Title: LOC100786786 – Pectinesterase in Glycine max [A0A0R0ICF9]

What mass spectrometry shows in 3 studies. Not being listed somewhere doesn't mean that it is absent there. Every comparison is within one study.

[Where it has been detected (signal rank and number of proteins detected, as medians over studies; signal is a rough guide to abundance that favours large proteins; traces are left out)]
- seed  #970 of 3500 (1 study)
- alternative protein food  #1600 of 4300 (1 study)
- root  #3600 of 5500 (1 study)

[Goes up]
- flooding (2 days) vs non-flooded, in wild type — roots including hypocotyl of 4-day-old soybean seedlings, cultivar Enrei — 2.2× (n=3)